# Tmlhe – Trimethyllysine dioxygenase, mitochondrial in Mus musculus [Q91ZE0]

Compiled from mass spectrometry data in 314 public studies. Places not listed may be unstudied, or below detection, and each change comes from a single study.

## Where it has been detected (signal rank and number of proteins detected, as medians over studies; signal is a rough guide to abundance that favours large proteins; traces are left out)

N9 microglia: no. 460 of 6300 (1 study)
immortalized macrophages: no. 710 of 4900 (1 study)
cardiomyocytes: no. 950 of 3900 (2 studies, 870 to 1000)
subcutaneous adipose tissue: no. 1600 of 8700 (1 study)
cortical astrocytes: no. 1400 of 6500 (1 study)
gastric epithelial cells: no. 1100 of 4400 (1 study)
left atrium: no. 1300 of 5300 (2 studies, 700 to 1900)
right ventricle: no. 1200 of 4800 (4 studies, 770 to 1600)
gonadal adipose tissue: no. 1500 of 6400 (1 study)
left ventricle: no. 1300 of 4700 (6 studies, 850 to 1900)
right atrium: no. 1400 of 5500 (2 studies, 700 to 2100)
mIMCD3 cells: no. 1400 of 5400 (1 study)
IMG microglial cells: no. 1700 of 7700 (2 studies, 1400 to 2000)
colon epithelium (Mus musculus with Citrobacter rodentium): no. 1500 of 6300 (1 study)
KP-1 cells: no. 1200 of 3600 (1 study)
visceral adipose tissue: no. 1900 of 8700 (1 study)
adipose tissue: no. 1600 of 6500 (1 study)
orthotopic ovarian tumor: no. 630 of 930 (1 study)
astrocytes: no. 1800 of 6800 (2 studies, 1700 to 1900)
BV-2 cells: no. 2000 of 8100 (1 study)
brown adipose tissue: no. 1600 of 4600 (9 studies, middle half 1400 to 1700)
hepatocytes: no. 2000 of 7100 (2 studies, 1600 to 2400)
lung fibroblasts: no. 2000 of 7100 (1 study)
large intestine: no. 2100 of 7300 (1 study)
ear dermis: no. 1100 of 2000 (1 study)
3T3-L1 adipocytes: no. 1300 of 3000 (1 study)
kidney tubules: no. 1900 of 6100 (2 studies, 1800 to 2000)
calvarial osteoblasts: no. 1700 of 4800 (1 study)
primary myoblasts: no. 1900 of 6000 (1 study)
heart infarct border zone: no. 1400 of 2900 (1 study)
gonadal white adipocytes: no. 2200 of 7600 (1 study)
heart left ventricle: no. 1700 of 4200 (3 studies, 1300 to 1800)
intestinal epithelial cells: no. 2200 of 7300 (1 study)
bEnd.3 cells: no. 1900 of 5300 (2 studies, 1600 to 2200)
heart: no. 1700 of 4000 (28 studies, middle half 1400 to 1900)
intestinal organoids: no. 1900 of 5300 (2 studies, 1700 to 2100)
colon epithelial cells: no. 2000 of 5800 (4 studies, 1200 to 2800)
NIH-3T3 cells: no. 1800 of 4900 (5 studies, 1500 to 3400)
Y1 cells: no. 1600 of 3400 (1 study)
pericytes: no. 1900 of 5000 (1 study)
small intestine epithelium: no. 1700 of 4200 (2 studies, 1200 to 2300)
hepatoma cells: no. 2500 of 8600 (1 study)
kidney: no. 1900 of 5200 (24 studies, middle half 1600 to 2300)
reprogrammed hepatocytes: no. 1700 of 3800 (1 study)
C2C12 myotubes: no. 2000 of 5400 (2 studies, 1600 to 2400)
back skin dermis: no. 1200 of 1900 (1 study)
Pfa1 cells: no. 1800 of 4100 (1 study)
small intestine: no. 2200 of 6000 (2 studies, 1900 to 2600)
subcutaneous white adipose tissue: no. 2300 of 6100 (3 studies, 1500 to 2700)
skin fibroblasts: no. 2100 of 5400 (1 study)
soleus muscle: no. 2000 of 4800 (5 studies, 1800 to 2500)
fibroblasts: no. 2600 of 7900 (1 study)
proximal colon: no. 2300 of 5900 (1 study)
jejunum: no. 2200 of 5400 (3 studies, 1000 to 2300)
bone marrow-derived macrophages (Mus musculus with Mycobacterium avium): no. 1400 of 2100 (1 study)
C2C12 cells: no. 2300 of 6100 (2 studies, 1900 to 2700)
stomach: no. 2700 of 7700 (3 studies, 1800 to 3400)
intestine: no. 2400 of 6000 (4 studies, 820 to 4400)
LLC cells: no. 2300 of 5500 (1 study)
distal colon: no. 2400 of 6000 (1 study)
aorta: no. 2000 of 4000 (2 studies, 1800 to 2200)
liver: no. 2300 of 5400 (62 studies, middle half 2000 to 2900)
epididymal white adipose tissue: no. 2300 of 5500 (4 studies, 1900 to 2900)
ileum: no. 2500 of 6100 (1 study)
colon: no. 2800 of 7500 (5 studies, 2200 to 4800)
lymph node fibroblastic reticular cells: no. 1700 of 2800 (1 study)
bone marrow-derived macrophages: no. 2600 of 6200 (8 studies, middle half 2300 to 3100)
ovary: no. 2800 of 6900 (2 studies, 2500 to 3000)
embryonic fibroblasts: no. 2800 of 6700 (15 studies, middle half 2200 to 3200)
brain endothelial cells: no. 2900 of 7200 (1 study)
AML12 cells: no. 2700 of 5800 (2 studies, 2400 to 3000)
cecum: no. 2300 of 4200 (1 study)
immortalized bone marrow-derived macrophages: no. 2600 of 5400 (2 studies, 2300 to 3000)
diaphragm: no. 2800 of 6100 (1 study)
macrophages: no. 2700 of 5500 (2 studies, 2300 to 3200)
GT1-7 cells: no. 2300 of 3700 (1 study)
pancreatic islets: no. 3400 of 8400 (3 studies, 2900 to 4300)
lymph node T cells: no. 3100 of 7000 (1 study)
lung: no. 3300 of 7900 (5 studies, 2700 to 4800)
podocytes: no. 3200 of 7400 (1 study)
pancreas: no. 3200 of 7000 (3 studies, 1600 to 3200)
RAW264.7 cells: no. 2800 of 5300 (3 studies, 1700 to 2900)
tendon: no. 2300 of 3600 (1 study)
muscle-tendon junction: no. 2300 of 3400 (1 study)
naive CD4+ T cells: no. 2600 of 4200 (2 studies, 2200 to 2900)
paw skin: no. 3300 of 6900 (2 studies, 3000 to 3600)
activated splenocytes: no. 2800 of 5000 (1 study)
kidney glomerulus: no. 3800 of 8800 (1 study)
submandibular gland: no. 2500 of 3900 (1 study)
gastrocnemius muscle: no. 2700 of 4300 (2 studies, 1900 to 3400)
spinal cord stem cell cultures: no. 2800 of 4900 (1 study)
skeletal muscle: no. 2500 of 3800 (7 studies, 1900 to 4600)
liver sinusoidal endothelial cells: no. 3400 of 6500 (1 study)
thymus: no. 3800 of 7800 (3 studies, 2100 to 5400)
Paneth cells (Mus musculus with Salmonella enterica): no. 2900 of 4600 (1 study)
quadriceps muscle: no. 3000 of 4700 (2 studies, 2700 to 3300)
forebrain: no. 3800 of 7600 (1 study)
T cells: no. 3400 of 6100 (3 studies, 1500 to 5000)
kidney medullary cells: no. 2900 of 4200 (1 study)
neural stem cells: no. 2800 of 4000 (1 study)
Paneth cells: no. 3000 of 4600 (1 study)
thoracic aorta: no. 4000 of 7900 (1 study)
CD4+ T cells: no. 3800 of 7100 (6 studies, 2600 to 4100)
microglia: no. 3800 of 6800 (4 studies, 1900 to 4700)
sciatic nerve: no. 3900 of 7000 (3 studies, 2900 to 4200)
muscle stem cells: no. 3600 of 5800 (2 studies, 3300 to 3800)
Hepa 1-6 cells: no. 4100 of 7800 (1 study)
preosteoclasts: no. 3500 of 5600 (1 study)
glomeruli: no. 4600 of 9700 (1 study)
retina: no. 3700 of 6100 (5 studies, 1600 to 4200)
CD8+ T cells: no. 4000 of 7000 (8 studies, middle half 3800 to 4400)
tenocytes: no. 3800 of 6200 (1 study)
ML-1 cells: no. 4000 of 7000 (1 study)
spleen: no. 4500 of 8600 (3 studies, 4400 to 5200)
dorsal root ganglion: no. 4300 of 7900 (3 studies, 3000 to 5800)
neural retina: no. 3600 of 5300 (1 study)
LM3 cells: no. 3800 of 5800 (1 study)
cardiac outflow tract: no. 3900 of 6200 (1 study)
iKras PDAC cells: no. 3600 of 5100 (1 study)
bone marrow: no. 4000 of 6200 (1 study)
hippocampal neurons: no. 4500 of 8000 (1 study)
cerebellum: no. 4000 of 6000 (1 study)
Th2 cells: no. 4400 of 7100 (1 study)
cultured microglia: no. 4400 of 7000 (1 study)
cytotoxic T cells: no. 4300 of 6800 (2 studies, 4100 to 4600)
thalamus: no. 5000 of 8800 (1 study)
Th17 cells: no. 4200 of 6000 (1 study)
hematopoietic progenitor cells: no. 4400 of 6600 (1 study)
splenic red pulp macrophages: no. 4400 of 6400 (1 study)
testis: no. 5100 of 8900 (2 studies, 4100 to 6200)
brain: no. 5100 of 8400 (4 studies, 3700 to 6500)
B16-F10 cells: no. 4900 of 7400 (1 study)
spinal cord macrophages: no. 5800 of 8400 (1 study)

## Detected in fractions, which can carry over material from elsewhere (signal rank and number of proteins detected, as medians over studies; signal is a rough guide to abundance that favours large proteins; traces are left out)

hepatic stellate cells, membranes: no. 330 of 3900 (1 study)
brown adipocytes, mitochondria: no. 340 of 3200 (1 study)
mesothelial cells, cytosol: no. 340 of 2600 (1 study)
brown adipose tissue, mitochondria: no. 480 of 4300 (1 study)
small intestinal epithelial cells, membranes: no. 780 of 6400 (1 study)
heart, mitochondria: no. 560 of 3000 (1 study)
mesothelial cells, membranes: no. 1100 of 6000 (1 study)
heart left ventricle, soluble fraction: no. 990 of 3800 (1 study)

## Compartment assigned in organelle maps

mitochondrion: liver

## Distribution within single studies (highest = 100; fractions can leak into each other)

kidney 100, liver 69, brain 24
kidney 100, thymus 11, lung 7, spleen 1
BV-2 cells 100, cultured microglia 11, microglia 4
kidney 100, liver 50, brain 21
heart 100, gonadal adipose tissue 74, subcutaneous white adipose tissue 68, stomach 56, down to brain 14
sciatic nerve 100, paw skin 83, dorsal spinal cord 57, dorsal root ganglion 48

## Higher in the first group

splenic CD23+ B cells from mice, purified and stimulated in vitro; TLR9 ligand added vs none, in wild-type B cells stimulated with anti-IgM and anti-CD40: 1.4-fold (n=4)
splenic CD23+ B cells from mice, purified and stimulated in vitro; TLR9 ligand added vs none, in Rock1 knockout B cells stimulated with anti-IgM and anti-CD40: 1.5-fold (n=4)
FACS-sorted blood progenitor cells from mice; GATA-2 -77 enhancer mutant vs wild type: 2.7-fold (n=3)
brown adipose tissue of mice; 12 weeks high-fat diet vs chow diet, in wild type: 1.6-fold (n=4)
mouse embryonic fibroblasts and early iPSC colonies during reprogramming with Yamanaka factors; CYLD-deficient vs wild-type, day 3 of reprogramming: 2.6-fold (n=3)
mouse embryonic fibroblasts and early iPSC colonies during reprogramming with Yamanaka factors; CYLD-deficient vs wild-type, day 4 of reprogramming: 1.6-fold (n=3)
immortalized mouse embryonic fibroblasts; Clpp knockout plus Lonp1 knockdown vs control: quantified only in CLPP KO + LONP1 KD (n=3)
mouse CCE embryonic stem cells; Lsd1 knockout vs wild type: 1.5-fold (n=4)
gastrocnemius muscle of adult male mice; COX10 knockout vs wild type: 3.6-fold (n=3)
mini-gut organoids grown from mouse Lgr5+ intestinal stem cells in Matrigel; differentiated enterocyte-like state (Wnt inhibition with IWP-2) vs crypt-like state (Wnt stimulation with CHIR99021): 1.7-fold (n=3)
mini-gut organoids grown in Matrigel from mouse Lgr5+ intestinal stem cells; differentiated (Wnt inhibition, IWP-2) vs crypt-like (Wnt stimulation, CHIR99021): 1.7-fold (n=3)
Slc33a1 knockout KPK mouse lung cancer cells; Slc33a1 knockout with empty vector vs Slc33a1 cDNA add-back: 1.3-fold (n=3)
mitochondria isolated from liver of adult C3H/HeJ mice; DEN-induced tumor vs saline-treated liver: 2.8-fold (n=8)
mitochondria isolated from liver of adult C3H/HeJ mice; DEN-induced tumor vs nontumor tissue of DEN-treated mice: 1.8-fold (n=9)
liver tissue of adult male C57BL/6N mice on a chow diet; IMT vs vehicle, both on a chow diet: 1.7-fold (n=3)
ultrapure mitochondria isolated from liver of adult male C57BL/6N mice on a chow diet; IMT vs vehicle, both on a chow diet: 1.7-fold (n=3)
liver of mice; liver-specific Lonp1 knockout vs wild type: 2.8-fold (n=3)
cytoplasmic fraction of livers from 3-month-old C57BL/6 mice; hepatocyte-specific Atg7 knockout vs control: 2.3-fold
lung of adult C57BL/6J mice; bleomycin (21 days) vs PBS, in wild type: 1.4-fold (n=3)
cultured primary mouse mast cells; IgE and IL-33 vs untreated: 1.7-fold (n=4)
cultured primary mouse mast cells; IgE, IL-4 and IL-33 vs untreated: 1.5-fold (n=4)
pancreatic islets of female mice; beta-cell Vps41 knockout vs floxed control: 1.8-fold (n=3)
subcutaneous white adipose tissue of male C57BL/6J mice; cold (5 °C) vs thermoneutral (30 °C), 3 weeks: 2.5-fold (n=5)
testes of adult mice; Mov10l1 conditional knockout vs littermate control: 2.5-fold (n=5)
testis of six-week-old male C57 mice; NHWD870 (4 mg/kg, 3 weeks) vs untreated: 1.3-fold (n=3)

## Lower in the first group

C2C12 mouse myoblast cells; Zbed6 knockout vs wild type: 2-fold
activated OT-1 CD8 T cells expanded in culture from mouse lymph nodes, fixed and sorted by cell cycle phase; late G1 (high phospho-Rb) vs G0/early G1 (low phospho-Rb): 1.7-fold (n=3)
in vitro activated cytotoxic T lymphocytes from mouse, maintained in IL-2; Usp30 knockout vs wild type, both restimulated with anti-CD3 for 4.5 h: 4.5-fold (n=4)
in vitro activated cytotoxic T lymphocytes from mouse, maintained in IL-2; Usp30 knockout vs wild type, both restimulated with anti-CD3 for 4.5 h plus cycloheximide: 6.9-fold (n=4)
duodenum of adult MCPT5Cre x ST2f/f mast cell ST2 conditional knockout mice; Hpb infection (day 14) vs naive, in mast cell ST2 cKO mice: 1.6-fold (n=4)
mouse embryonic fibroblasts and early iPSC colonies during reprogramming with Yamanaka factors; day 3 vs day 0 of reprogramming, wild-type: 2.3-fold (n=3)
mouse embryonic fibroblasts and early iPSC colonies during reprogramming with Yamanaka factors; day 3 vs day 0 of reprogramming, CYLD-deficient: 1.6-fold (n=3)
mouse CCE embryonic stem cells; wild-type LSD1 rescue vs Lsd1 knockout: 1.4-fold (n=4)
mouse CCE embryonic stem cells; catalytic-mutant LSD1 (A540E/K662A) rescue vs Lsd1 knockout: 1.4-fold (n=4)
epididymal visceral white adipose tissue of mice; 4 weeks high-fat diet then 4 weeks chow vs 8 weeks regular chow: 6.9-fold (n=5)
hearts of 26-day-old Bud23 fl/fl mice; Bud23 knockout (Mck-Cre) vs Cre-negative littermate control: 1.6-fold (n=3)
decellularized extracellular matrix of heart tissue from mice; aged (24 months) vs young (2 months): 1.4-fold (n=3)
NP-40 soluble fraction of left ventricles of 14-17 week old mice; Rbm20 P635L knock-in vs wild type: 1.3-fold (n=6)
immortalized adult-derived mouse microglial (IMG) cells; LPS (24 h) vs untreated, in wild type cells: 2-fold (n=3)
immortalized adult-derived mouse microglial (IMG) cells; LPS (24 h) vs untreated, in Kdm5b knockout cells: 2-fold (n=3)
immortalized bone-marrow-derived macrophages from mice; Pam3CSK4 priming then transfected Kdo2-lipid A vs untreated: 4.2-fold (n=3)
immortalized bone-marrow-derived macrophages from mice; Pam3CSK4 priming then transfected lipid IVa vs untreated: 3.5-fold (n=3)
immortalized mouse macrophages (wild type); LPS (6 h) vs untreated: 2-fold (n=3)
immortalized mouse macrophages (wild type); LPS (24 h) vs untreated: 1.9-fold (n=3)
immortalized mouse macrophages with CRISPR MARCKS knockout; LPS (6 h) vs untreated, in MARCKS knockout cells: 2.1-fold (n=3)
immortalized mouse macrophages with CRISPR MARCKS knockout; LPS (24 h) vs untreated, in MARCKS knockout cells: 1.8-fold (n=3)
kidney of adult mice; unilateral ureteral obstruction vs sham operation: 57-fold (n=5)
left ventricle of adult mice; high-fat diet and L-NAME vs standard chow diet: 1.5-fold (n=5)
left ventricle of adult mice; high-fat diet, L-NAME and chronic hypoxia vs standard chow diet: 1.6-fold (n=5)
liver of C57BL/6J mice; 4 weeks vs 1 week of age: 2.2-fold (n=10)
right ventricle of adult mice; high-fat diet and L-NAME vs standard chow diet: 1.7-fold (n=4)
right ventricle of adult mice; high-fat diet, L-NAME and chronic hypoxia vs standard chow diet: 1.5-fold (n=4)
superior mesenteric artery of 14-week-old mice; smooth muscle-specific LRP1 knockout vs wild type: quantified only in wild type (n=4)

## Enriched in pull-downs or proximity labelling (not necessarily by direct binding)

BiCAP GFP-trap pull-downs of FAM134B1-Venus fragment complexes from C2C12 myotubes; doxycycline-induced V2 complementation vs no doxycycline: 3-fold (n=4)
antibody-guided proximity-labeling pull-downs from mouse RAW264.7 macrophage cells; SSBP1 antibody vs PABPC1 antibody: 3.9-fold (n=3)

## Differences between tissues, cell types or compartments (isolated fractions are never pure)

Mus musculus; brain capillary fraction vs whole brain lysate: 3.5-fold higher (n=4)
Mus musculus; kidney vs brain: 4.1-fold higher (n=2)
Mus musculus; kidney vs brain: 4.7-fold higher (n=2)
Mus musculus nuclear extract; kidney vs liver, ZT7: 1.6-fold higher (n=3)
Mus musculus nuclear extract; kidney vs liver, ZT10: 2.1-fold higher (n=3)
hepatocytes sorted by CD73 and E-cadherin from mouse liver; lobule layer 8 vs lobule layer 1: 1.7-fold higher (n=5)
Mus musculus; liver vs brain: 2.9-fold higher (n=2)
Mus musculus; liver vs brain: 2.4-fold higher (n=2)
Mus musculus; lung vs kidney: 17-fold lower (n=3)
Mus musculus nuclear extract; lung vs liver, ZT10: 2.4-fold lower (n=3)
Mus musculus; outer nuclear layer vs photoreceptor segments, in control mice: 7-fold lower (n=6)
heart tissue of mice; right atrium vs right ventricle: 1.6-fold lower (n=3)
Mus musculus; epithelial cell-enriched fraction vs whole jejunum tissue: 2.3-fold higher (n=9)
Mus musculus; thymus vs spleen: 9-fold higher (n=3)